PHO13 (4-nitrophenylphosphatase), Saccharomyces cerevisiae

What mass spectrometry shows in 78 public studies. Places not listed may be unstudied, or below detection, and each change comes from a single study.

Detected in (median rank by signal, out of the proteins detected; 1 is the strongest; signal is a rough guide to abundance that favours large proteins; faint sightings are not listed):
  cultured cells: no. 790 of 3200 (74 studies, middle half 650 to 1000)
  colonies: no. 1500 of 2500 (1 study)

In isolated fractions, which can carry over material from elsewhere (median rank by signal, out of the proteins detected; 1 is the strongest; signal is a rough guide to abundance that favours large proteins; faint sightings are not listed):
  cultured cells, soluble fraction: no. 490 of 2700 (2 studies, 460 to 520)
  cultured cells, cytosol: no. 530 of 2600 (1 study)

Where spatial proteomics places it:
  cytosol: yeast cells

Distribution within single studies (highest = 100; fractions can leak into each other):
  fractions of cultured cells: whole 100, ER membranes, Rtn1 immunoisolation 27, crude membranes 11, carbonate-washed membranes 8
  fractions of cultured cells: cytosol 100, 3,000 g pellet 24, 6,000 g pellet 19, 1,000 g pellet 19, down to 78,000 g pellet 4

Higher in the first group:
  nitrogen limitation (C/N 30) vs carbon limitation, in Saccharomyces cerevisiae chemostat cultures at dilution rate 0.2 per hour: 4x (n=2)
  nitrogen limitation (C/N 50) vs carbon limitation, in Saccharomyces cerevisiae chemostat cultures at dilution rate 0.2 per hour: 6.5x (n=2)
  nitrogen limitation (C/N 115) vs carbon limitation, in Saccharomyces cerevisiae chemostat cultures at dilution rate 0.2 per hour: 6x (n=2)
  37 °C for 60 min vs 25 °C, Hsf1-depleted Msn2/4-deleted cells, in Saccharomyces cerevisiae cells: 2x (n=3)
  Hsf1 depletion with Msn2/Msn4 deletion vs control strain, at 37 °C for 30 min, in Saccharomyces cerevisiae anchor-away strain cells: 1.9x (n=3)
  Hsf1 depletion with Msn2/Msn4 deletion vs control strain, at 42 °C for 30 min, in Saccharomyces cerevisiae anchor-away strain cells: 1.7x (n=3)
  PMR1 deletion vs wild type, in Saccharomyces cerevisiae cells grown on synthetic minimal glucose medium for 24 h: 1.4x (n=3)
  desiccated and rehydrated soluble fraction vs total lysate, in clarified lysate of Saccharomyces cerevisiae BY4742 cells from log-phase culture: 2.3x (n=3)
  prior heat shock vs no heat shock, 1 h glucose starvation, in haploid Saccharomyces cerevisiae cells grown in SCD medium: 1.7x (n=4)
  prior heat shock vs no heat shock, 1 h glucose starvation with antimycin A, in haploid Saccharomyces cerevisiae cells grown in SCD medium: 1.7x (n=4)

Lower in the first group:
  5 h vs 0 h in sporulation medium, in diploid SK1 budding yeast cells: 2x (n=3)
  ndt80 deletion vs wild type, both at 10 h in sporulation medium, in diploid SK1 budding yeast cells: 1.7x (n=3)
  41°C for 4 h vs 25°C, in wild-type, in Saccharomyces cerevisiae BY4741 cells grown in YPD: 1.7x (n=3)
  oleate vs glucose as carbon source, in whole cells of Saccharomyces cerevisiae strain BY4741: 2.5x (n=4)

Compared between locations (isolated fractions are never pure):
  Elo3-isolated ER membranes vs whole cell lysate, in Saccharomyces cerevisiae cells expressing Elo3 bait grown in SCD complete medium: 4.6x lower (n=3)
  Rtn1-isolated ER membranes vs whole cell lysate, in Saccharomyces cerevisiae cells expressing Rtn1 bait grown in SCD complete medium: 4x lower (n=3)